## SKP1 S-phase kinase-associated protein 1, Macaca fascicularis

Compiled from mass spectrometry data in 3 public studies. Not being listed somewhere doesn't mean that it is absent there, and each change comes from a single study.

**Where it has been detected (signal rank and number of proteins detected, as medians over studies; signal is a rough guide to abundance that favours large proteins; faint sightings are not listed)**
spinal cord; rank 230 of 5200 (1 study)
cerebral cortex; rank 450 of 5300 (1 study)
liver; rank 2200 of 4300 (1 study)

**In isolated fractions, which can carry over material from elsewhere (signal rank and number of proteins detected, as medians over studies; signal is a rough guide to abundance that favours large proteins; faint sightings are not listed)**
cerebral cortex, synaptosomes; rank 310 of 7900 (1 study)